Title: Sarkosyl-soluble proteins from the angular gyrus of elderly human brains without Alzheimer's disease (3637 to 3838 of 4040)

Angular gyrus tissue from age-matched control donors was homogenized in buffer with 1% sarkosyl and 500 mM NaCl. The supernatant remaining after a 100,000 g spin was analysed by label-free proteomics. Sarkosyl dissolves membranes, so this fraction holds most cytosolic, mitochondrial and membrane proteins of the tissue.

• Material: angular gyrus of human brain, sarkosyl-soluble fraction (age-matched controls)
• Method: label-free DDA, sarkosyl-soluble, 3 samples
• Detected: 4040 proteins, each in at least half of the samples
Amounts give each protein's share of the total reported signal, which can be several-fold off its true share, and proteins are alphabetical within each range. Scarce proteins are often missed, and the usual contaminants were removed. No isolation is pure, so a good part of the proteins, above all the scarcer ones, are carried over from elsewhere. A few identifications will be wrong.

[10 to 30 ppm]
ATP-binding cassette sub-family A member 9 (ABCA9): usual location: membrane; Ankyrin repeat- and BTB/POZ domain-containing protein 3 (ABTB3): usual location: membrane; Arf-GAP with coiled-coil, ANK repeat and PH domain-containing protein 1 (ACAP1): usual location: recycling endosome membrane; Adenosine deaminase (ADA): usual location: cell membrane and cell junction; Adhesion G protein-coupled receptor B1 (ADGRB1): usual location: cell membrane and cell projection; Adhesion G protein-coupled receptor B3 (ADGRB3): usual location: cell membrane; Hydroxyacid-oxoacid transhydrogenase, mitochondrial (ADHFE1): usual location: mitochondrion; ADP-dependent glucokinase (ADPGK): usual location: secreted; Arf-GAP domain and FG repeat-containing protein 2 (AGFG2); DCC-interacting protein 13-beta (APPL2): usual location: early endosome membrane and nucleus; Acid-sensing ion channel 1 (ASIC1): usual location: cell membrane and postsynaptic cell membrane; BRISC and BRCA1-A complex member 1 (BABAM1): usual location: cytoplasm and nucleus; Bone morphogenetic protein receptor type-2 (BMPR2): usual location: cell membrane; Multifunctional protein CAD (CAD): usual location: cytoplasm and nucleus; Caveolin-1 (CAV1): usual location: Golgi and cell membrane; Cadherin-18 (CDH18): usual location: cell membrane; Ceramide synthase 2 (CERS2): usual location: endoplasmic reticulum; Ceramide synthase 6 (CERS6): usual location: endoplasmic reticulum; Chromodomain-helicase-DNA-binding protein 9 (CHD9): usual location: cytoplasm and nucleus; Calmegin (CLGN): usual location: endoplasmic reticulum; Coenzyme Q-binding protein COQ10 homolog A, mitochondrial (COQ10A): usual location: mitochondrion; Ubiquinone biosynthesis protein COQ9, mitochondrial (COQ9): usual location: mitochondrion; Cullin-9 (CUL9): usual location: cytoplasm; Sterol 26-hydroxylase, mitochondrial (CYP27A1): usual location: mitochondrion.
CXXC motif containing zinc binding protein (CZIB); Disabled homolog 2 (DAB2): usual location: cytoplasm and cytoplasmic vesicle; Protein DDI1 homolog 2 (DDI2): usual location: cytoplasm and cytosol; Dehydrogenase/reductase SDR family member 1 (DHRS1): usual location: endoplasmic reticulum; Dynein axonemal heavy chain 7 (DNAH7): usual location: cytoplasm and cytoskeleton; Engulfment and cell motility protein 1 (ELMO1): usual location: cytoplasm and cell membrane; Prothrombin (F2): usual location: secreted and extracellular space; Protein FAM131B (FAM131B); Fermitin family homolog 3 (FERMT3): usual location: cell projection and podosome; Protein furry homolog-like (FRYL); RNA-binding protein FXR1 (FXR1): usual location: cytoplasm and cytoplasmic ribonucleoprotein granule; Gamma-aminobutyric acid receptor subunit alpha-5 (GABRA5): usual location: postsynaptic cell membrane and cell membrane; Transcriptional repressor p66-alpha (GATAD2A): usual location: nucleus and chromosome; ADP-ribosylation factor-binding protein GGA3 (GGA3): usual location: Golgi and endosome membrane; G protein-regulated inducer of neurite outgrowth 1 (GPRIN1): usual location: cell membrane and cell projection; Glutamate receptor-interacting protein 1 (GRIP1): usual location: cytoplasmic vesicle and perikaryon; Heme-binding protein 2 (HEBP2): usual location: cytoplasm and mitochondrion; Heat shock protein beta-8 (HSPB8): usual location: cytoplasm and nucleus; Immunoglobulin-binding protein 1 (IGBP1): usual location: cytoplasm; Phosphatidylinositide phosphatase SAC2 (INPP5F): usual location: membrane and clathrin-coated pit; Integrin beta-5 (ITGB5): usual location: cell membrane; E3 ubiquitin-protein ligase KCMF1 (KCMF1): usual location: cytoplasm and late endosome; Potassium voltage-gated channel subfamily B member 1 (KCNB1): usual location: cell membrane and perikaryon; Voltage-gated potassium channel KCNC3 (KCNC3): usual location: cell membrane and presynaptic cell membrane.
Small conductance calcium-activated potassium channel protein 2 (KCNN2): usual location: membrane and cytoplasm; LEM domain-containing protein 2 (LEMD2): usual location: nucleus and cytoplasm; Lipase maturation factor 1 (LMF1): usual location: endoplasmic reticulum; Leiomodin-1 (LMOD1): usual location: cytoplasm and myofibril; Lipoma-preferred partner (LPP): usual location: nucleus and cytoplasm; Leucine-rich repeat and fibronectin type III domain-containing protein 1 (LRFN1): usual location: membrane and synapse; Volume-regulated anion channel subunit LRRC8B (LRRC8B): usual location: cell membrane and endoplasmic reticulum; Lysozyme C (LYZ): usual location: secreted; Mitogen-activated protein kinase kinase kinase kinase 3 (MAP4K3); Mitogen-activated protein kinase kinase kinase kinase 4 (MAP4K4): usual location: cytoplasm; Protein MEMO1 (MEMO1); Mitochondrial dynamics protein MIEF1 (MIEF1): usual location: mitochondrion; Mitoguardin 1 (MIGA1): usual location: mitochondrion; Ubiquitin carboxyl-terminal hydrolase MINDY-1 (MINDY1); Large ribosomal subunit protein bL9m (MRPL9): usual location: mitochondrion; Large ribosomal subunit protein mL66 (MRPS18A): usual location: mitochondrion; NAC-alpha domain-containing protein 1 (NACAD): usual location: cytoplasm and nucleus; Probable N-acetyltransferase 14 (NAT14): usual location: membrane; Peptide-N(4)-(N-acetyl-beta-glucosaminyl)asparagine amidase (NGLY1): usual location: cytoplasm; Cytosolic Fe-S cluster assembly factor NUBP2 (NUBP2): usual location: nucleus and cytoplasm; Nuclear mitotic apparatus protein 1 (NUMA1): usual location: nucleus and nucleoplasm; Phosphoenolpyruvate carboxykinase [GTP], mitochondrial (PCK2): usual location: mitochondrion; Proliferating cell nuclear antigen (PCNA): usual location: nucleus; Neuroendocrine convertase 2 (PCSK2): usual location: cytoplasmic vesicle and secretory vesicle.
CDP-diacylglycerol--glycerol-3-phosphate 3-phosphatidyltransferase, mitochondrial (PGS1): usual location: mitochondrion; GPI-anchor transamidase (PIGK): usual location: endoplasmic reticulum; Plakophilin-2 (PKP2): usual location: nucleus and cell junction; Pleckstrin homology domain-containing family A member 1 (PLEKHA1): usual location: cytoplasm and cell membrane; Peptidyl-prolyl cis-trans isomerase A-like 4C (PPIAL4C): usual location: cytoplasm; Peptidyl-prolyl cis-trans isomerase H (PPIH): usual location: nucleus and cytoplasm; Protein phosphatase 1 regulatory inhibitor subunit 16B (PPP1R16B): usual location: cell membrane and nucleus; Serine/threonine-protein phosphatase 2A 55 kDa regulatory subunit B gamma isoform (PPP2R2C); Serine/threonine-protein phosphatase 6 regulatory subunit 1 (PPP6R1): usual location: cytoplasm; cGMP-dependent protein kinase 1 (PRKG1): usual location: cytoplasm; Protein tyrosine phosphatase type IVA 1 (PTP4A1): usual location: cell membrane and early endosome; Ras-related protein Rab-28 (RAB28): usual location: cell membrane and cytoplasm; Ras-associated and pleckstrin homology domains-containing protein 1 (RAPH1): usual location: cell membrane and cell projection; Ras-specific guanine nucleotide-releasing factor 1 (RASGRF1); Rho family-interacting cell polarization regulator 1 (RIPOR1): usual location: cytoplasm and Golgi; E3 ubiquitin-protein ligase BRE1A (RNF20): usual location: nucleus; Regulatory-associated protein of mTOR (RPTOR): usual location: lysosome and cytoplasm; Ras-related GTP-binding protein A (RRAGA): usual location: cytoplasm and nucleus; Runt-related transcription factor 1 (RUNX1): usual location: nucleus; Protein S100-A16 (S100A16): usual location: nucleus and nucleolus; Signal peptidase complex catalytic subunit SEC11C (SEC11C): usual location: endoplasmic reticulum; Nucleoporin SEH1 (SEH1L): usual location: chromosome and centromere; Probable helicase senataxin (SETX): usual location: nucleus and nucleoplasm; Serine hydroxymethyltransferase, cytosolic (SHMT1): usual location: cytoplasm.
S-phase kinase-associated protein 1 (SKP1); Monocarboxylate transporter 2 (SLC16A7): usual location: cell membrane and basolateral cell membrane; Slit homolog 2 protein (SLIT2): usual location: secreted; Structural maintenance of chromosomes protein 3 (SMC3): usual location: nucleus and chromosome; Nonsense-mediated mRNA decay factor SMG9 (SMG9); Signal peptidase complex subunit 3 (SPCS3): usual location: endoplasmic reticulum; Cytospin-B (SPECC1): usual location: nucleus and membrane; Signal transducer and activator of transcription 5B (STAT5B): usual location: cytoplasm and nucleus; Double-stranded RNA-binding protein Staufen homolog 1 (STAU1): usual location: cytoplasm and rough endoplasmic reticulum; Striatin-3 (STRN3): usual location: cytoplasm and membrane; Transmembrane protein 143 (TMEM143): usual location: membrane; Tropomodulin-1 (TMOD1): usual location: cytoplasm and cytoskeleton; Thiopurine S-methyltransferase (TPMT): usual location: cytoplasm; UDP-glucose:glycoprotein glucosyltransferase 2 (UGGT2): usual location: endoplasmic reticulum; Regulator of nonsense transcripts 2 (UPF2): usual location: cytoplasm and perinuclear region; Ubiquitin carboxyl-terminal hydrolase 10 (USP10): usual location: cytoplasm and nucleus; Ubiquitin carboxyl-terminal hydrolase 22 (USP22): usual location: nucleus and cytoplasm; Vacuolar protein sorting-associated protein 28 homolog (VPS28): usual location: cell membrane and late endosome membrane; WW domain-binding protein 11 (WBP11): usual location: nucleus and cytoplasm; Zinc finger C2HC domain-containing protein 1A (ZC2HC1A); Protein ZNF365 (ZNF365): usual location: cytoplasm and cytoskeleton.

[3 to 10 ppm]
Uncharacterized aarF domain-containing protein kinase 5 (ADCK5): usual location: membrane; Aldo-keto reductase family 7 member A3 (AKR7A3): usual location: cytoplasm; Serum amyloid P-component (APCS): usual location: secreted; Arf-GAP with Rho-GAP domain, ANK repeat and PH domain-containing protein 1 (ARAP1): usual location: cytoplasm and Golgi; Rho guanine nucleotide exchange factor 25 (ARHGEF25): usual location: cell membrane and cytoplasm; ATPase family AAA domain-containing protein 3B (ATAD3B): usual location: mitochondrion; BAG family molecular chaperone regulator 5 (BAG5); BAH and coiled-coil domain-containing protein 1 (BAHCC1); Bleomycin hydrolase (BLMH): usual location: cytoplasm and cytoplasmic granule; BRI3-binding protein (BRI3BP): usual location: mitochondrion; Voltage-dependent R-type calcium channel subunit alpha-1E (CACNA1E): usual location: membrane; Centrosomal protein of 152 kDa (CEP152): usual location: cytoplasm and cytoskeleton; Centrosomal protein of 41 kDa (CEP41): usual location: cytoplasm and cytoskeleton; Claudin domain-containing protein 1 (CLDND1): usual location: cell junction and tight junction; Citramalyl-CoA lyase, mitochondrial (CLYBL): usual location: mitochondrion.
Cannabinoid receptor 1 (CNR1): usual location: cell membrane and membrane raft; EF-hand calcium-binding domain-containing protein 4B (CRACR2A): usual location: cytoplasm and cytoskeleton; CUB and sushi domain-containing protein 1 (CSMD1): usual location: membrane; Lanosterol 14-alpha demethylase (CYP51A1): usual location: endoplasmic reticulum and microsome membrane; Phospholipase DDHD1 (DDHD1): usual location: cytoplasm; ATP-dependent RNA helicase DDX39A (DDX39A): usual location: nucleus and cytoplasm; 2-oxoadipate dehydrogenase complex component E1 (DHTKD1): usual location: mitochondrion; Eukaryotic translation initiation factor 1 (EIF1): usual location: cytoplasm; Ectopic P granules protein 5 homolog (EPG5): usual location: cytoplasm and perinuclear region; Bifunctional epoxide hydrolase 2 (EPHX2): usual location: cytoplasm and peroxisome; Tumor necrosis factor receptor superfamily member 6 (FAS): usual location: cell membrane and membrane raft; Fibulin-5 (FBLN5): usual location: secreted and extracellular space; Gamma-aminobutyric acid receptor subunit alpha-2 (GABRA2): usual location: postsynaptic cell membrane and cell membrane; Ribosome-releasing factor 2, mitochondrial (GFM2): usual location: mitochondrion; ARF GTPase-activating protein GIT2 (GIT2).
Metabotropic glutamate receptor 8 (GRM8): usual location: cell membrane; Histone deacetylase 4 (HDAC4): usual location: nucleus and cytoplasm; E3 ubiquitin-protein ligase HERC2 (HERC2): usual location: cytoplasm and cytoskeleton; Heat shock 70 kDa protein 6 (HSPA6); Insulin receptor (INSR): usual location: cell membrane and late endosome; Integrin beta-2 (ITGB2): usual location: cell membrane and membrane raft; Tyrosine-protein kinase JAK1 (JAK1): usual location: endomembrane system; Kelch-like protein 20 (KLHL20): usual location: cytoplasm and perinuclear region; Trans-3-hydroxy-L-proline dehydratase (L3HYPDH); Leucine-rich repeat-containing protein 7 (LRRC7): usual location: cytoplasm and postsynaptic density; Leucine-rich repeat transmembrane neuronal protein 4 (LRRTM4): usual location: cell membrane and postsynaptic cell membrane; Protein LSM14 homolog B (LSM14B): usual location: cytoplasm and cytoplasmic ribonucleoprotein granule; MAP/microtubule affinity-regulating kinase 3 (MARK3): usual location: cell membrane and cell projection; Microtubule-associated serine/threonine-protein kinase 3 (MAST3): usual location: cytoplasm; Tyrosine-protein kinase Mer (MERTK): usual location: cell membrane.
Vacuolar fusion protein MON1 homolog B (MON1B); C-type mannose receptor 2 (MRC2): usual location: membrane; Large ribosomal subunit protein uL4m (MRPL4): usual location: mitochondrion; Large ribosomal subunit protein mL46 (MRPL46): usual location: mitochondrion; Cytochrome b (MT-CYB): usual location: mitochondrion; RNA cytidine acetyltransferase (NAT10): usual location: nucleus and nucleolus; Oxysterol-binding protein 2 (OSBP2): usual location: membrane and cytoplasmic vesicle; Oxysterol-binding protein-related protein 10 (OSBPL10): usual location: cytoplasm and cytoskeleton; Deubiquitinase OTUD6B (OTUD6B); Procollagen C-endopeptidase enhancer 1 (PCOLCE): usual location: secreted; Myomegalin (PDE4DIP): usual location: Golgi and cytoplasm; Phosphorylase b kinase regulatory subunit alpha, liver isoform (PHKA2): usual location: cell membrane; Phospholipase D2 (PLD2): usual location: cell membrane; Phospholipid transfer protein (PLTP): usual location: secreted and nucleus; Phosphatidylinositol 3,4,5-trisphosphate-dependent Rac exchanger 2 protein (PREX2).
Proline-rich protein 36 (PRR36); Ras-related protein Rab-33A (RAB33A): usual location: cell membrane; RNA-binding protein 28 (RBM28): usual location: nucleus and nucleolus; RNA-binding protein 4 (RBM4): usual location: nucleus and nucleolus; RILP-like protein 1 (RILPL1): usual location: cytoplasm and cytosol; Ribosomal protein S6 kinase alpha-5 (RPS6KA5): usual location: nucleus and cytoplasm; Ras-related protein R-Ras2 (RRAS2): usual location: cell membrane and Golgi; Reticulon-4 receptor (RTN4R): usual location: cell membrane and membrane raft; Sodium channel protein type 8 subunit alpha (SCN8A): usual location: cell membrane and cell projection; SCY1-like protein 2 (SCYL2): usual location: cytoplasmic vesicle and clathrin-coated vesicle; Secreted frizzled-related protein 1 (SFRP1): usual location: secreted; Na(+)/citrate cotransporter (SLC13A5): usual location: cell membrane; Proton myo-inositol cotransporter (SLC2A13): usual location: cell membrane; C-Jun-amino-terminal kinase-interacting protein 4 (SPAG9): usual location: cytoplasm and perinuclear region; Signal recognition particle subunit SRP54 (SRP54): usual location: nucleus and cytoplasm.
Serine/arginine-rich splicing factor 12 (SRSF12): usual location: nucleus; Signal transducing adapter molecule 2 (STAM2): usual location: cytoplasm and early endosome membrane; AMSH-like protease (STAMBPL1); StAR-related lipid transfer protein 7, mitochondrial (STARD7): usual location: mitochondrion; Treacle protein (TCOF1): usual location: nucleus and nucleolus; Testis-expressed protein 2 (TEX2): usual location: endoplasmic reticulum and nucleus; Osmosensitive cation channel TMEM63C (TMEM63C): usual location: endoplasmic reticulum and cell membrane; Thioredoxin-related transmembrane protein 1 (TMX1): usual location: endoplasmic reticulum and mitochondrion; E3 ubiquitin-protein ligase TRIM36 (TRIM36): usual location: cytoplasm and cytoplasmic vesicle; Tumor susceptibility gene 101 protein (TSG101): usual location: cytoplasm and early endosome membrane.